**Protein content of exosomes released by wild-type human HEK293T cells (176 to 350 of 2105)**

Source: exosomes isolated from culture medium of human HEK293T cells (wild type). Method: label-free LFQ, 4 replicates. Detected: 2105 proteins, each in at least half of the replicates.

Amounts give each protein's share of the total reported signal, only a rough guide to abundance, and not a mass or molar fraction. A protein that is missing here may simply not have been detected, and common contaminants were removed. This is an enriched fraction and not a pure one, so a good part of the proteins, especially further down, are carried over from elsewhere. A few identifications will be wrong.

symbol	accession	name	share (ppm)	found in	annotated in
SNRNP200	O75643	U5 small nuclear ribonucleoprotein 200 kDa helicase	1000	4/4	nucleus
CPNE3	O75131	Copine-3	1000	4/4	nucleus and cytoplasm
SARS1	P49591	Serine--tRNA ligase, cytoplasmic	1000	4/4	cytoplasm and nucleus
LDHA	P00338	L-lactate dehydrogenase A chain	990	4/4	cytoplasm
PSMD1	Q99460	26S proteasome non-ATPase regulatory subunit 1	990	4/4	
TSPAN9	O75954	Tetraspanin-9	980	4/4	membrane
LSR	Q86X29	Lipolysis-stimulated lipoprotein receptor	970	4/4	cell membrane and cell junction
PSMC5	P62195	26S proteasome regulatory subunit 8	960	4/4	cytoplasm and nucleus
PSMD2	Q13200	26S proteasome non-ATPase regulatory subunit 2	950	4/4	
TTYH3	Q9C0H2	Protein tweety homolog 3	940	4/4	cell membrane
CNP	P09543	2',3'-cyclic-nucleotide 3'-phosphodiesterase	940	4/4	membrane and melanosome
DARS1	P14868	Aspartate--tRNA ligase, cytoplasmic	940	4/4	cytoplasm and cytosol
IRS4	O14654	Insulin receptor substrate 4	920	4/4	cell membrane
RPS15A	P62244	Small ribosomal subunit protein uS8	920	4/4	cytoplasm and nucleus
ASNS	P08243	Asparagine synthetase [glutamine-hydrolyzing]	920	4/4	
PSMB4	P28070	Proteasome subunit beta type-4	910	4/4	cytoplasm and nucleus
GNB2	P62879	Guanine nucleotide-binding protein G(I)/G(S)/G(T) subunit beta-2	890	4/4	cytoplasm and perinuclear region
RAB7A	P51149	Ras-related protein Rab-7a	890	4/4	cytoplasmic vesicle and phagosome membrane
PSMC3	P17980	26S proteasome regulatory subunit 6A	890	4/4	cytoplasm and nucleus
PSMC6	P62333	26S proteasome regulatory subunit 10B	880	4/4	cytoplasm and nucleus
YBX1	P67809	Y-box-binding protein 1	880	4/4	cytoplasm and nucleus
PHGDH	O43175	D-3-phosphoglycerate dehydrogenase	860	4/4	
PSMD3	O43242	26S proteasome non-ATPase regulatory subunit 3	840	4/4	
CPNE8	Q86YQ8	Copine-8	830	4/4	
CD59	P13987	CD59 glycoprotein	820	4/4	cell membrane and secreted
PTK7	Q13308	Inactive tyrosine-protein kinase 7	820	4/4	membrane and cell junction
BROX	Q5VW32	BRO1 domain-containing protein BROX	820	4/4	nucleus
VIM	P08670	Vimentin	820	4/4	cytoplasm and cytoskeleton
HAPLN3	Q96S86	Hyaluronan and proteoglycan link protein 3	810	4/4	secreted and extracellular space
MACROH2A1	O75367	Core histone macro-H2A.1	800	4/4	nucleus and chromosome
PGK1	P00558	Phosphoglycerate kinase 1	800	4/4	cytoplasm and cytosol
CALM2	E7EMB3	Calmodulin	790	4/4	
NPM1	P06748	Nucleophosmin	790	4/4	nucleus and nucleolus
ATP1B3	P54709	Sodium/potassium-transporting ATPase subunit beta-3	780	4/4	apical cell membrane and basolateral cell membrane
TNIK	Q9UKE5	TRAF2 and NCK-interacting protein kinase	780	4/4	nucleus and cytoplasm
RPL24	P83731	Large ribosomal subunit protein eL24	770	4/4	cytoplasm
PABPC1	P11940	Polyadenylate-binding protein 1	770	4/4	cytoplasm and stress granule
ST13/ST13P5	P50502	Hsc70-interacting protein	770	4/4	cytoplasm
RPL30	P62888	Large ribosomal subunit protein eL30	770	4/4	cytoplasm
LUC7L2	Q9Y383	Putative RNA-binding protein Luc7-like 2	760	4/4	nucleus and nucleoplasm
PRDX1	Q06830	Peroxiredoxin-1	760	4/4	cytoplasm and melanosome
CTNND1	O60716	Catenin delta-1	750	4/4	cell junction and adherens junction
RBBP7	Q16576	Histone-binding protein RBBP7	750	4/4	nucleus
CHMP4B	Q9H444	Charged multivesicular body protein 4b	750	4/4	cytoplasm and cytosol
MCM7	P33993	DNA replication licensing factor MCM7	740	4/4	nucleus and chromosome
RPS27	P42677	Small ribosomal subunit protein eS27	730	4/4	cytoplasm and nucleus
RPL36A	P83881	Large ribosomal subunit protein eL42	710	4/4	cytoplasm
AHCY	P23526	Adenosylhomocysteinase	710	4/4	cytoplasm and melanosome
YWHAZ	P63104	14-3-3 protein zeta/delta	700	4/4	cytoplasm and melanosome
CD151	P48509	CD151 antigen	700	4/4	cell membrane
EZR	P15311	Ezrin	700	4/4	apical cell membrane and cell projection
CCT5	P48643	T-complex protein 1 subunit epsilon	700	4/4	cytoplasm and cytoskeleton
RPL32	P62910	Large ribosomal subunit protein eL32	690	4/4	cytoplasm
HLA-A	P04439	HLA class I histocompatibility antigen, A alpha chain	690	4/4	cell membrane and endoplasmic reticulum
IGSF3	O75054	Immunoglobulin superfamily member 3	690	4/4	membrane
EIF4A1	P60842	Eukaryotic initiation factor 4A-I	680	4/4	cytoplasm and perinuclear region
GPI	P06744	Glucose-6-phosphate isomerase	680	4/4	cytoplasm and secreted
ARF1	P84077	ADP-ribosylation factor 1	670	4/4	Golgi and synapse
STIP1	P31948	Stress-induced-phosphoprotein 1	660	4/4	cytoplasm and nucleus
IMPDH2	P12268	Inosine-5'-monophosphate dehydrogenase 2	660	4/4	cytoplasm and nucleus
RPL36	Q9Y3U8	Large ribosomal subunit protein eL36	660	4/4	cytoplasm and cytosol
AMOT	Q4VCS5	Angiomotin	660	4/4	cell junction and tight junction
SLC39A10	Q9ULF5	Zinc transporter ZIP10	660	4/4	cell membrane and apical cell membrane
PSMD11	O00231	26S proteasome non-ATPase regulatory subunit 11	660	4/4	nucleus and cytoplasm
ANXA2/ANXA2P2	P07355	Annexin A2	650	4/4	secreted and extracellular space
BASP1	P80723	Brain acid soluble protein 1	650	4/4	cell membrane and cell projection
WDR6	Q9NNW5	tRNA (34-2'-O)-methyltransferase regulator WDR6	640	4/4	cytoplasm
ARRDC1	Q8N5I2	Arrestin domain-containing protein 1	640	4/4	cell membrane
SLC38A2	Q96QD8	Sodium-coupled neutral amino acid symporter 2	640	4/4	cell membrane
NEDD4L	Q96PU5	E3 ubiquitin-protein ligase NEDD4-like	640	4/4	cytoplasm and Golgi
RPLP2	P05387	Large ribosomal subunit protein P2	640	4/4	
PSMB3	P49720	Proteasome subunit beta type-3	640	4/4	cytoplasm and nucleus
TRIM28	Q13263	Transcription intermediary factor 1-beta	630	4/4	nucleus
JUP	P14923	Junction plakoglobin	630	4/4	cell junction and adherens junction
RAP2C	Q9Y3L5	Ras-related protein Rap-2c	630	4/4	cytoplasm and recycling endosome membrane
APOE	P02649	Apolipoprotein E	630	4/4	secreted and extracellular space
VAMP3	Q15836	Vesicle-associated membrane protein 3	630	4/4	early endosome membrane and recycling endosome membrane
RPL11	P62913	Large ribosomal subunit protein uL5	620	4/4	nucleus and nucleolus
STX12	Q86Y82	Syntaxin-12	620	4/4	endosome membrane and Golgi
KPNB1	Q14974	Importin subunit beta-1	610	4/4	cytoplasm and nucleus
RPL31	P62899	Large ribosomal subunit protein eL31	610	4/4	cytoplasm
LARS1	Q9P2J5	Leucine--tRNA ligase, cytoplasmic	610	4/4	cytoplasm
GNAI3	P08754	Guanine nucleotide-binding protein G(i) subunit alpha-3	600	4/4	cytoplasm and cell membrane
PPP1CA	P62136	Serine/threonine-protein phosphatase PP1-alpha catalytic subunit	600	4/4	cytoplasm and nucleus
FLNA	P21333	Filamin-A	600	4/4	cytoplasm and cell cortex
RPL12	P30050	Large ribosomal subunit protein uL11	600	4/4	cytoplasm
CTNNA1	P35221	Catenin alpha-1	600	4/4	cytoplasm and cytoskeleton
PRMT1	Q99873	Protein arginine N-methyltransferase 1	590	4/4	nucleus and nucleoplasm
GNAS	P63092	Guanine nucleotide-binding protein G(s) subunit alpha isoforms short	590	4/4	cell membrane
SHMT2	P34897	Serine hydroxymethyltransferase, mitochondrial	590	4/4	mitochondrion and cytoplasm
TKT	P29401	Transketolase	590	4/4	
GART	P22102	Trifunctional purine biosynthetic protein adenosine-3	590	4/4	
CDC42	P60953	Cell division control protein 42 homolog	590	4/4	cell membrane and cytoplasm
RDX	P35241	Radixin	590	4/4	cell membrane and cytoplasm
UBR4	Q5T4S7	E3 ubiquitin-protein ligase UBR4	590	4/4	cytoplasm and cytoskeleton
RPS14	P62263	Small ribosomal subunit protein uS11	590	4/4	cytoplasm and nucleus
EHD1	Q9H4M9	EH domain-containing protein 1	590	4/4	recycling endosome membrane and early endosome membrane
NONO	Q15233	Non-POU domain-containing octamer-binding protein	580	4/4	nucleus and nucleolus
TSPAN3	O60637	Tetraspanin-3	580	4/4	membrane
CCT8	P50990	T-complex protein 1 subunit theta	580	4/4	cytoplasm and cytoskeleton
FBN2	P35556	Fibrillin-2	580	4/4	secreted and extracellular space
RUVBL2	Q9Y230	RuvB-like 2	570	4/4	nucleus and nucleoplasm
FERMT2	H0YJ34	FERM domain containing kindlin 2	570	4/4	
FRAS1	Q86XX4	Extracellular matrix organizing protein FRAS1	570	4/4	cell membrane
PRPF19	Q9UMS4	Pre-mRNA-processing factor 19	570	4/4	nucleus and nucleoplasm
HSPA6	P17066	Heat shock 70 kDa protein 6	570	2/4	
SF3B3	Q15393	Splicing factor 3B subunit 3	560	4/4	nucleus
PRMT5	O14744	Protein arginine N-methyltransferase 5	560	4/4	cytoplasm and nucleus
SLC7A5	Q01650	Large neutral amino acids transporter small subunit 1	560	4/4	apical cell membrane and cell membrane
NRP1	O14786	Neuropilin-1	560	4/4	secreted and mitochondrion
RAB1B/RAB1C	Q9H0U4	Ras-related protein Rab-1B	560	4/4	cytoplasm and membrane
EIF3C/EIF3CL	Q99613	Eukaryotic translation initiation factor 3 subunit C	550	4/4	cytoplasm
RPS5	P46782	Small ribosomal subunit protein uS7	550	4/4	cytoplasm and nucleus
RPS24	P62847	Small ribosomal subunit protein eS24	550	4/4	cytoplasm and nucleus
VPS4B	O75351	Vacuolar protein sorting-associated protein 4B	550	4/4	late endosome membrane
GJA1	P17302	Gap junction alpha-1 protein	550	4/4	cell membrane and cell junction
VTA1	Q9NP79	Vacuolar protein sorting-associated protein VTA1 homolog	540	4/4	cytoplasm and endosome membrane
STXBP3	O00186	Syntaxin-binding protein 3	540	4/4	cytoplasm and cytosol
RPS15	P62841	Small ribosomal subunit protein uS19	530	4/4	cytoplasm
ATIC	P31939	Bifunctional purine biosynthesis protein ATIC	530	4/4	cytoplasm and cytosol
EIF3B	P55884	Eukaryotic translation initiation factor 3 subunit B	530	4/4	cytoplasm and stress granule
TOP1	P11387	DNA topoisomerase 1	530	4/4	nucleus and nucleolus
EIF5A/EIF5AL1/EIF5A2	P63241	Eukaryotic translation initiation factor 5A-1	530	4/4	cytoplasm and nucleus
PSMD13	Q9UNM6	26S proteasome non-ATPase regulatory subunit 13	520	4/4	
PSMC1	P62191	26S proteasome regulatory subunit 4	520	4/4	cytoplasm and nucleus
MITD1	Q8WV92	MIT domain-containing protein 1	520	4/4	late endosome membrane and midbody
NTN1	O95631	Netrin-1	520	4/4	secreted and cytoplasm
HNRNPM	P52272	Heterogeneous nuclear ribonucleoprotein M	510	4/4	nucleus and nucleolus
MCM2	P49736	DNA replication licensing factor MCM2	510	4/4	nucleus and chromosome
EPB41L3	Q9Y2J2	Band 4.1-like protein 3	510	4/4	cytoplasm and cytoskeleton
COCH	O43405	Cochlin	510	4/4	secreted and extracellular space
CDK1	P06493	Cyclin-dependent kinase 1	500	4/4	nucleus and cytoplasm
CHMP2B	Q9UQN3	Charged multivesicular body protein 2b	500	4/4	cytoplasm and cytosol
EIF3L	Q9Y262	Eukaryotic translation initiation factor 3 subunit L	500	4/4	cytoplasm
MARS1	P56192	Methionine--tRNA ligase, cytoplasmic	490	4/4	cytoplasm and cytosol
ILF2	Q12905	Interleukin enhancer-binding factor 2	490	4/4	nucleus and nucleolus
PTPRF	P10586	Receptor-type tyrosine-protein phosphatase F	490	4/4	membrane
CCT4	P50991	T-complex protein 1 subunit delta	490	4/4	cytoplasm and melanosome
SMC4	Q9NTJ3	Structural maintenance of chromosomes protein 4	490	4/4	nucleus and cytoplasm
LTBP1	Q14766	Latent-transforming growth factor beta-binding protein 1	490	4/4	secreted and extracellular space
CHMP2A	O43633	Charged multivesicular body protein 2a	490	4/4	late endosome membrane and nucleus
NME2	P22392	Nucleoside diphosphate kinase B	490	4/4	cytoplasm and cell projection
PSMD6	Q15008	26S proteasome non-ATPase regulatory subunit 6	480	4/4	
RPL9	P32969	Large ribosomal subunit protein uL6	480	4/4	cytoplasm
PPP2CA	P67775	Serine/threonine-protein phosphatase 2A catalytic subunit alpha isoform	480	4/4	cytoplasm and nucleus
VAMP7	P51809	Vesicle-associated membrane protein 7	480	4/4	cytoplasmic vesicle and secretory vesicle membrane
IGF2BP1	Q9NZI8	Insulin-like growth factor 2 mRNA-binding protein 1	480	4/4	nucleus and cytoplasm
SCARB2	Q14108	Lysosome membrane protein 2	480	4/4	lysosome
PSMD7	P51665	26S proteasome non-ATPase regulatory subunit 7	470	4/4	
PFN1	P07737	Profilin-1	470	4/4	cytoplasm and cytoskeleton
CHMP1B	Q7LBR1	Charged multivesicular body protein 1b	470	4/4	cytoplasm and cytosol
RALA	P11233	Ras-related protein Ral-A	470	4/4	cell membrane and cleavage furrow
MVB12B	Q9H7P6	Multivesicular body subunit 12B	470	4/4	endosome and late endosome membrane
HRAS	P01112	GTPase HRas	460	4/4	cell membrane and Golgi
RAB35	Q15286	Ras-related protein Rab-35	460	4/4	cell membrane and membrane
DHX15	O43143	ATP-dependent RNA helicase DHX15	460	4/4	nucleus and nucleolus
CCT7	Q99832	T-complex protein 1 subunit eta	460	4/4	cytoplasm
COPB1	P53618	Coatomer subunit beta	460	4/4	cytoplasm and Golgi
PGAM1	P18669	Phosphoglycerate mutase 1	460	4/4	
KIF23	Q02241	Kinesin-like protein KIF23	460	4/4	nucleus and cytoplasm
USP9X	Q93008	Ubiquitin carboxyl-terminal hydrolase 9X	450	4/4	cytoplasm and cytosol
ITGA6	P23229	Integrin alpha-6	450	4/4	cell membrane
RPS19	P39019	Small ribosomal subunit protein eS19	450	4/4	cytoplasm and nucleus
CLU	P10909	Clusterin	450	4/4	secreted and cytoplasm
SMC2	O95347	Structural maintenance of chromosomes protein 2	450	4/4	nucleus and cytoplasm
MPZL1	O95297	Myelin protein zero-like protein 1	450	4/4	membrane
TUBB2B	Q9BVA1	Tubulin beta-2B chain	450	4/4	cytoplasm and cytoskeleton
HSPG2	P98160	Basement membrane-specific heparan sulfate proteoglycan core protein	450	4/4	secreted and extracellular space
CD276	Q5ZPR3	CD276 antigen	450	4/4	membrane
EIF3I	Q13347	Eukaryotic translation initiation factor 3 subunit I	440	4/4	cytoplasm
SCRIB	Q14160	Protein scribble homolog	440	4/4	cell membrane and cell junction
PFAS	O15067	Phosphoribosylformylglycinamidine synthase	440	4/4	cytoplasm
ACTR1A	P61163	Alpha-centractin	440	4/4	cytoplasm and cytoskeleton
RTCB	Q9Y3I0	RNA-splicing ligase RtcB homolog	440	4/4	nucleus and cytoplasm
MATR3	P43243	Matrin-3	430	4/4	nucleus